== cox12 – Cytochrome c oxidase subunit 12, mitochondrial in Schizosaccharomyces pombe ==

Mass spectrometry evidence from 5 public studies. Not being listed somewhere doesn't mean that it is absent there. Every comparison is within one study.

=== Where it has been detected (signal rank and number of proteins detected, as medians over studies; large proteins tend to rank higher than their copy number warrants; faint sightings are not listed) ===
- cultured cells; rank 1000 of 2400 (3 studies, 830 to 1100)

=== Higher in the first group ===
- phosphate-free medium for 4 h vs before starvation — Schizosaccharomyces pombe whole-cell lysates — 1.7-fold
- phosphate-free medium for 8 h vs before starvation — Schizosaccharomyces pombe whole-cell lysates — 2.4-fold
- phosphate-free medium for 12 h vs before starvation — Schizosaccharomyces pombe whole-cell lysates — 2.9-fold
- phosphate-free medium for 24 h vs before starvation — Schizosaccharomyces pombe whole-cell lysates — 3.5-fold

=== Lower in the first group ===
- phosphate starvation for 12 h vs phosphate-replete medium — culture medium of Schizosaccharomyces pombe cells grown in defined synthetic medium for 12 h — 2-fold (n=3)